## mrp7 Large ribosomal subunit protein bL27m, Neurospora crassa

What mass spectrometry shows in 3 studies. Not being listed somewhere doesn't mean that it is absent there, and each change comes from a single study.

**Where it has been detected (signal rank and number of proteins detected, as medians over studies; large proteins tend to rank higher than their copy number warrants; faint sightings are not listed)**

* cultured cells	rank 1000 of 3200 (2 studies, 610 to 1500)
* mycelium	rank 1500 of 3600 (1 study)
* conidia	rank 2500 of 3600 (1 study)